## Protein abundance in untreated mouse HT22 hippocampal neuronal cells [1-252 of 5552]

HT22 is an immortalized mouse hippocampal cell line widely used to model glutamate toxicity. These cells lack ionotropic glutamate receptors, so high glutamate harms them mainly by blocking cystine uptake, which depletes glutathione and causes oxidative cell death. These untreated cells are the baseline for a study of glutamate injury and of M297, a marine-derived compound tested for neuroprotection.

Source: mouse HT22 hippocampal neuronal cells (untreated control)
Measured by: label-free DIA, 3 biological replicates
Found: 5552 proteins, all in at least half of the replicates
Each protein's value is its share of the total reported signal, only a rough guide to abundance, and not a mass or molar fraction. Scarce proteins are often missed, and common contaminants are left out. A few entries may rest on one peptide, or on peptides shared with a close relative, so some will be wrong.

Tmsb10 – Thymosin beta-10 [150000 ppm]
Actb – Actin, cytoplasmic 1 [52000 ppm]
H4c1 – Histone H4 [43000 ppm]
H2bc7 – Histone H2B type 1-F/J/L [34000 ppm]
H2ac4 – Histone H2A type 1-B [16000 ppm]
Tuba1b – Tubulin alpha-1B chain [12000 ppm]
H3-5 – Histone H3.3C [11000 ppm]
S100a4 – Protein S100-A4 [9500 ppm]
Ppia – Peptidyl-prolyl cis-trans isomerase A [9500 ppm]
Lgals1 – Galectin-1 [9400 ppm]
Akr1b1 – Aldo-keto reductase family 1 member B1 [8400 ppm]
Eef1a1 – Elongation factor 1-alpha 1 [8100 ppm]
Acta2 – Actin, aortic smooth muscle [7000 ppm]
Atp5f1b – ATP synthase F(1) complex catalytic subunit beta, mitochondrial [6700 ppm]
S100a6 – Protein S100-A6 [6500 ppm]
Rps27a – Ubiquitin-ribosomal protein eS31 fusion protein [6500 ppm]
Hspa8 – Heat shock cognate 71 kDa protein [6400 ppm]
Hsp90ab1 – Heat shock protein HSP 90-beta [6000 ppm]
Vim – Vimentin [5500 ppm]
Hspa5 – Endoplasmic reticulum chaperone BiP [5400 ppm]
Tubb4b – Tubulin beta-4B chain [4800 ppm]
Hspe1 – 10 kDa heat shock protein, mitochondrial [4300 ppm]
Pdia3 – Protein disulfide-isomerase A3 [4300 ppm]
Mdh2 – Malate dehydrogenase, mitochondrial [3900 ppm]
Calr – Calreticulin [3600 ppm]
Canx – Calnexin [3500 ppm]
Pkm – Pyruvate kinase PKM [3300 ppm]
Hnrnpa2b1 – Heterogeneous nuclear ribonucleoproteins A2/B1 [3200 ppm]
Pfn1 – Profilin-1 [3200 ppm]
Prdx4 – Peroxiredoxin-4 [3200 ppm]
Gapdh – Glyceraldehyde-3-phosphate dehydrogenase [3100 ppm]
Slc25a4 – ADP/ATP translocase 1 [3100 ppm]
Hspd1 – 60 kDa heat shock protein, mitochondrial [3100 ppm]
Atp5f1a – ATP synthase F(1) complex subunit alpha, mitochondrial [3000 ppm]
Npm1 – Nucleophosmin [2900 ppm]
Idh2 – Isocitrate dehydrogenase [NADP], mitochondrial [2700 ppm]
P4hb – Protein disulfide-isomerase [2600 ppm]
Anxa1 – Annexin A1 [2600 ppm]
Cox5b – Cytochrome c oxidase subunit 5B, mitochondrial [2600 ppm]
Maoa – Amine oxidase [flavin-containing] A [2600 ppm]
Serpinh1 – Serpin H1 [2500 ppm]
H1-2 – Histone H1.2 [2500 ppm]
Tpm1 – Tropomyosin alpha-1 chain [2500 ppm]
Slc25a5 – ADP/ATP translocase 2 [2300 ppm]
Cfl1 – Cofilin-1 [2200 ppm]
Ywhae – 14-3-3 protein epsilon [2200 ppm]
Nme2 – Nucleoside diphosphate kinase B [2200 ppm]
Prdx1 – Peroxiredoxin-1 [2200 ppm]
Vdac1 – Non-selective voltage-gated ion channel VDAC1 [2200 ppm]
Cox5a – Cytochrome c oxidase subunit 5A, mitochondrial [2100 ppm]
Mtap – S-methyl-5'-thioadenosine phosphorylase [2000 ppm]
Ran – GTP-binding nuclear protein Ran [2000 ppm]
Tubb5 – Tubulin beta-5 chain [1900 ppm]
Eif4a1 – Eukaryotic initiation factor 4A-I [1900 ppm]
Hnrnpa3 – Heterogeneous nuclear ribonucleoprotein A3 [1900 ppm]
Eno1 – Alpha-enolase [1800 ppm]
Rps3 – Small ribosomal subunit protein uS3 [1800 ppm]
Arhgdia – Rho GDP-dissociation inhibitor 1 [1800 ppm]
Hsp90b1 – Endoplasmin [1800 ppm]
Anxa2 – Annexin A2 [1700 ppm]
Hnrnpk – Heterogeneous nuclear ribonucleoprotein K [1700 ppm]
Hspa9 – Stress-70 protein, mitochondrial [1700 ppm]
Psap – Prosaposin [1700 ppm]
Ywhaz – 14-3-3 protein zeta/delta [1700 ppm]
Cox4i1 – Cytochrome c oxidase subunit 4 isoform 1, mitochondrial [1600 ppm]
Anxa5 – Annexin A5 [1600 ppm]
Shmt2 – Serine hydroxymethyltransferase, mitochondrial [1600 ppm]
Hsp90aa1 – Heat shock protein HSP 90-alpha [1600 ppm]
Ywhab – 14-3-3 protein beta/alpha [1500 ppm]
Tpi1 – Triosephosphate isomerase [1500 ppm]
Myh9 – Myosin-9 [1500 ppm]
Phb1 – Prohibitin 1 [1500 ppm]
Prdx3 – Thioredoxin-dependent peroxide reductase, mitochondrial [1400 ppm]
Atp5f1c – ATP synthase F(1) complex subunit gamma, mitochondrial [1400 ppm]
Vdac2 – Non-selective voltage-gated ion channel VDAC2 [1400 ppm]
Uqcrc1 – Cytochrome b-c1 complex subunit 1, mitochondrial [1400 ppm]
Mif – Macrophage migration inhibitory factor [1400 ppm]
Fabp5 – Fatty acid-binding protein 5 [1400 ppm]
Got2 – Aspartate aminotransferase, mitochondrial [1400 ppm]
Rpl6 – Large ribosomal subunit protein eL6 [1400 ppm]
Mtco2 – Cytochrome c oxidase subunit 2 [1400 ppm]
Pgk1 – Phosphoglycerate kinase 1 [1400 ppm]
Rps4x – Small ribosomal subunit protein eS4 [1300 ppm]
Rps6 – Small ribosomal subunit protein eS6 [1300 ppm]
Pcna – Proliferating cell nuclear antigen [1300 ppm]
Acadl – Long-chain specific acyl-CoA dehydrogenase, mitochondrial [1300 ppm]
Hnrnph1 – Heterogeneous nuclear ribonucleoprotein H [1300 ppm]
H1-5 – Histone H1.5 [1300 ppm]
Cyb5r3 – NADH-cytochrome b5 reductase 3 [1300 ppm]
Pdha1 – Pyruvate dehydrogenase E1 component subunit alpha, somatic form, mitochondrial [1300 ppm]
Actg1 – Actin, cytoplasmic 2 [1200 ppm]
Phb2 – Prohibitin-2 [1200 ppm]
Rps3a – Small ribosomal subunit protein eS1 [1200 ppm]
Lamp2 – Lysosome-associated membrane glycoprotein 2 [1200 ppm]
Rplp2 – Large ribosomal subunit protein P2 [1200 ppm]
Cs – Citrate synthase, mitochondrial [1200 ppm]
Prdx6 – Peroxiredoxin-6 [1200 ppm]
Vdac3 – Non-selective voltage-gated ion channel VDAC3 [1200 ppm]
Aco2 – Aconitate hydratase, mitochondrial [1100 ppm]
Myl12b – Myosin regulatory light chain 12B [1100 ppm]
C1qbp – Complement component 1 Q subcomponent-binding protein, mitochondrial [1100 ppm]
Anxa3 – Annexin A3 [1100 ppm]
Rps9 – Small ribosomal subunit protein uS4 [1100 ppm]
Acat1 – Acetyl-CoA acetyltransferase, mitochondrial [1100 ppm]
Rpl18 – Large ribosomal subunit protein eL18 [1100 ppm]
Atp5pd – ATP synthase peripheral stalk subunit d, mitochondrial [1100 ppm]
Rps16 – Small ribosomal subunit protein uS9 [1100 ppm]
Nme1 – Nucleoside diphosphate kinase A [1100 ppm]
Eef1g – Elongation factor 1-gamma [1100 ppm]
Gsn – Gelsolin [1100 ppm]
Hnrnpa1 – Heterogeneous nuclear ribonucleoprotein A1 [1000 ppm]
Glud1 – Glutamate dehydrogenase 1, mitochondrial [1000 ppm]
Lmna – Prelamin-A/C [1000 ppm]
Ncl – Nucleolin [1000 ppm]
Hmgb2 – High mobility group protein B2 [990 ppm]
Tagln2 – Transgelin-2 [990 ppm]
Tdrd1 – Tudor domain-containing protein 1 [980 ppm]
Uba1 – Ubiquitin-like modifier-activating enzyme 1 [980 ppm]
Ganab – Neutral alpha-glucosidase AB [970 ppm]
Ivd – Isovaleryl-CoA dehydrogenase, mitochondrial [970 ppm]
Rbbp7 – Histone-binding protein RBBP7 [970 ppm]
Phgdh – D-3-phosphoglycerate dehydrogenase [960 ppm]
Idh3a – Isocitrate dehydrogenase [NAD] subunit alpha, mitochondrial [950 ppm]
Slc25a3 – Solute carrier family 25 member 3 [950 ppm]
Rps8 – Small ribosomal subunit protein eS8 [940 ppm]
Calm1 – Calmodulin-1 [940 ppm]
Cct8 – T-complex protein 1 subunit theta [920 ppm]
Ephx1 – Epoxide hydrolase 1 [920 ppm]
Arf5 – ADP-ribosylation factor 5 [920 ppm]
Pdia4 – Protein disulfide-isomerase A4 [910 ppm]
Rpl15 – Large ribosomal subunit protein eL15 [910 ppm]
Tcp1 – T-complex protein 1 subunit alpha [900 ppm]
Gulo – L-gulonolactone oxidase [900 ppm]
Bdp1 – Transcription factor TFIIIB component B'' homolog [900 ppm]
Rpn1 – Dolichyl-diphosphooligosaccharide--protein glycosyltransferase subunit 1 [900 ppm]
Pdia6 – Protein disulfide-isomerase A6 [900 ppm]
Rps28 – Small ribosomal subunit protein eS28 [890 ppm]
Vcp – Transitional endoplasmic reticulum ATPase [890 ppm]
Pcbp2 – Poly(rC)-binding protein 2 [890 ppm]
Prdx2 – Peroxiredoxin-2 [890 ppm]
Ywhag – 14-3-3 protein gamma [880 ppm]
Ppib – Peptidyl-prolyl cis-trans isomerase B [870 ppm]
Rpsa – Small ribosomal subunit protein uS2 [860 ppm]
Ldha – L-lactate dehydrogenase A chain [860 ppm]
Hadhb – Trifunctional enzyme subunit beta, mitochondrial [850 ppm]
Ssr1 – Translocon-associated protein subunit alpha [850 ppm]
Mdh1 – Malate dehydrogenase, cytoplasmic [850 ppm]
Fh – Fumarate hydratase, mitochondrial [850 ppm]
Atp2a2 – Sarcoplasmic/endoplasmic reticulum calcium ATPase 2 [830 ppm]
Rpl4 – Large ribosomal subunit protein uL4 [820 ppm]
Rpl13 – Large ribosomal subunit protein eL13 [820 ppm]
Psat1 – Phosphoserine aminotransferase [820 ppm]
Rplp0 – Large ribosomal subunit protein uL10 [820 ppm]
Tpm3 – Tropomyosin alpha-3 chain [820 ppm]
Cycs – Cytochrome c, somatic [820 ppm]
Pgam1 – Phosphoglycerate mutase 1 [810 ppm]
Atp5mf – ATP synthase F(0) complex subunit f, mitochondrial [810 ppm]
Slc3a2 – Amino acid transporter heavy chain SLC3A2 [810 ppm]
Rps18 – Small ribosomal subunit protein uS13 [800 ppm]
Fscn1 – Fascin [800 ppm]
Calu – Calumenin [790 ppm]
Bax – Apoptosis regulator BAX [790 ppm]
Rab7a – Ras-related protein Rab-7a [780 ppm]
Hnrnpu – Heterogeneous nuclear ribonucleoprotein U [780 ppm]
Pebp1 – Phosphatidylethanolamine-binding protein 1 [770 ppm]
Hsd17b10 – 3-hydroxyacyl-CoA dehydrogenase type-2 [770 ppm]
Actn1 – Alpha-actinin-1 [770 ppm]
Tmed10 – Transmembrane emp24 domain-containing protein 10 [770 ppm]
Rps14 – Small ribosomal subunit protein uS11 [770 ppm]
Rhoa – Transforming protein RhoA [770 ppm]
Amn – Protein amnionless [760 ppm]
Cyb5b – Cytochrome b5 type B [760 ppm]
Cct2 – T-complex protein 1 subunit beta [760 ppm]
Rpl11 – Large ribosomal subunit protein uL5 [760 ppm]
Itgb1 – Integrin beta-1 [750 ppm]
Rpn2 – Dolichyl-diphosphooligosaccharide--protein glycosyltransferase subunit 2 [750 ppm]
Cct4 – T-complex protein 1 subunit delta [750 ppm]
Uqcrc2 – Cytochrome b-c1 complex subunit 2, mitochondrial [750 ppm]
Pdhb – Pyruvate dehydrogenase E1 component subunit beta, mitochondrial [740 ppm]
Rack1 – Small ribosomal subunit protein RACK1 [740 ppm]
Por – NADPH--cytochrome P450 reductase [740 ppm]
Timm13 – Mitochondrial import inner membrane translocase subunit Tim13 [730 ppm]
Banf1 – Barrier-to-autointegration factor [730 ppm]
Rpl13a – Large ribosomal subunit protein uL13 [730 ppm]
Ptma – Prothymosin alpha [720 ppm]
Dad1 – Dolichyl-diphosphooligosaccharide--protein glycosyltransferase subunit DAD1 [720 ppm]
Gnb2 – Guanine nucleotide-binding protein G(I)/G(S)/G(T) subunit beta-2 [720 ppm]
Etfa – Electron transfer flavoprotein subunit alpha, mitochondrial [720 ppm]
Erh – Enhancer of rudimentary homolog [710 ppm]
Rps2 – Small ribosomal subunit protein uS5 [700 ppm]
Rps15a – Small ribosomal subunit protein uS8 [700 ppm]
Sod2 – Superoxide dismutase [Mn], mitochondrial [700 ppm]
Gsto1 – Glutathione S-transferase omega-1 [700 ppm]
Dlat – Dihydrolipoyllysine-residue acetyltransferase component of pyruvate dehydrogenase complex, mitochondrial [700 ppm]
Rpl27a – Large ribosomal subunit protein uL15 [700 ppm]
Rpl22 – Large ribosomal subunit protein eL22 [700 ppm]
Gpi – Glucose-6-phosphate isomerase [700 ppm]
Flna – Filamin-A [690 ppm]
Esd – S-formylglutathione hydrolase [690 ppm]
Aldh18a1 – Delta-1-pyrroline-5-carboxylate synthase [680 ppm]
Set – Protein SET [670 ppm]
Gstp1 – Glutathione S-transferase P 1 [670 ppm]
Rpl9 – Large ribosomal subunit protein uL6 [670 ppm]
Hnrnpd – Heterogeneous nuclear ribonucleoprotein D0 [670 ppm]
Rps26 – Small ribosomal subunit protein eS26 [670 ppm]
Rpl12 – Large ribosomal subunit protein uL11 [670 ppm]
Sod1 – Superoxide dismutase [Cu-Zn] [670 ppm]
Aldoa – Fructose-bisphosphate aldolase A [660 ppm]
Hmgb1 – High mobility group protein B1 [660 ppm]
Capg – Macrophage-capping protein [660 ppm]
Ywhaq – 14-3-3 protein theta [660 ppm]
Tkt – Transketolase [650 ppm]
Rps13 – Small ribosomal subunit protein uS15 [650 ppm]
Prdx5 – Peroxiredoxin-5, mitochondrial [640 ppm]
Acads – Short-chain specific acyl-CoA dehydrogenase, mitochondrial [640 ppm]
Ctps2 – CTP synthase 2 [640 ppm]
Rps19 – Small ribosomal subunit protein eS19 [630 ppm]
Atp5pb – ATP synthase peripheral stalk subunit b, mitochondrial [630 ppm]
Pgd – 6-phosphogluconate dehydrogenase, decarboxylating [630 ppm]
Myl6 – Myosin light polypeptide 6 [620 ppm]
Rpl19 – Large ribosomal subunit protein eL19 [620 ppm]
Rab1a – Ras-related protein Rab-1A [620 ppm]
Cnn3 – Calponin-3 [620 ppm]
Kpnb1 – Importin subunit beta-1 [620 ppm]
Oxct1 – Succinyl-CoA:3-ketoacid coenzyme A transferase 1, mitochondrial [620 ppm]
Fbll1 – RNA 2'-O-methyltransferase FBLL1 [620 ppm]
Aldh2 – Aldehyde dehydrogenase, mitochondrial [620 ppm]
Ckap4 – Cytoskeleton-associated protein 4 [610 ppm]
H1-0 – Histone H1.0 [610 ppm]
Edem1 – ER degradation-enhancing alpha-mannosidase-like protein 1 [610 ppm]
Hnrnpab – Heterogeneous nuclear ribonucleoprotein A/B [610 ppm]
Nono – Non-POU domain-containing octamer-binding protein [600 ppm]
Gnai2 – Guanine nucleotide-binding protein G(i) subunit alpha-2 [600 ppm]
Lgals3 – Galectin-3 [600 ppm]
Etfb – Electron transfer flavoprotein subunit beta [590 ppm]
P10404 – MLV-related proviral Env polyprotein [590 ppm]
Naca – Nascent polypeptide-associated complex subunit alpha, muscle-specific form [590 ppm]
S100a10 – Protein S100-A10 [590 ppm]
Myh14 – Myosin-14 [580 ppm]
Arf4 – ADP-ribosylation factor 4 [570 ppm]
Tubb6 – Tubulin beta-6 chain [570 ppm]
Stip1 – Stress-induced-phosphoprotein 1 [570 ppm]
Sec61g – Protein transport protein Sec61 subunit gamma [560 ppm]
Trim28 – Transcription intermediary factor 1-beta [560 ppm]
Mcm3 – DNA replication licensing factor MCM3 [560 ppm]
Cct5 – T-complex protein 1 subunit epsilon [560 ppm]
Ndufb10 – NADH dehydrogenase [ubiquinone] 1 beta subcomplex subunit 10 [560 ppm]
Pabpc1 – Polyadenylate-binding protein 1 [550 ppm]
Atp1a1 – Sodium/potassium-transporting ATPase subunit alpha-1 [550 ppm]
Dlst – Dihydrolipoyllysine-residue succinyltransferase component of 2-oxoglutarate dehydrogenase complex, mitochondrial [550 ppm]
Acot9 – Acyl-coenzyme A thioesterase 9, mitochondrial [550 ppm]
Txn – Thioredoxin [550 ppm]

The most abundant proteins are typical of a proliferating cultured line: thymosin beta-10, cytoplasmic actin, core histones, tubulin and chaperones. Vimentin, S100-A4, galectin-1 and smooth muscle actin are also prominent, a cytoskeletal profile that fits an immortalized line more than mature neurons.